**Sus scrofa Polypeptide N-acetylgalactosaminyltransferase (GALNT2)**

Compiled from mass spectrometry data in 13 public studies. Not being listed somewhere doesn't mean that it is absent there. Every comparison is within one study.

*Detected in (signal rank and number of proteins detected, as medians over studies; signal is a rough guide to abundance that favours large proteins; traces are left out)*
breast; rank 53 of 2200 (1 study)
anterior pituitary cells; rank 180 of 6400 (1 study)
granulosa cells; rank 590 of 3700 (2 studies, 550 to 640)
stomach fundus; rank 490 of 2400 (1 study)
pancreatic ductal organoids; rank 1100 of 8300 (1 study)
endometrium; rank 1300 of 5100 (1 study)
artery; rank 1100 of 2100 (1 study)
liver; rank 2000 of 5600 (1 study)
distal colon; rank 1900 of 3200 (1 study)
stomach pylorus; rank 1800 of 3000 (1 study)
cecum; rank 2100 of 3500 (1 study)
lung; rank 2900 of 6100 (1 study)
left atrium; rank 2900 of 5200 (1 study)
ileum; rank 2300 of 3300 (1 study)
pancreas; rank 3100 of 6000 (1 study)
right atrium; rank 3000 of 5200 (1 study)

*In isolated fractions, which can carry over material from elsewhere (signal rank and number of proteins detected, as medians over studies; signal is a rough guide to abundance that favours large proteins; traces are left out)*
gastric parietal cells, stimulation-associated vesicles; rank 140 of 2400 (1 study)

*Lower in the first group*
240 days vs 60 days of age [backfat of Ningxiang barrow pigs]: 1.3× (n=3)

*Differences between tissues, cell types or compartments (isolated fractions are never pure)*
right atrium vs right ventricle [heart tissue biopsies of pigs]: 3.6× higher (n=3)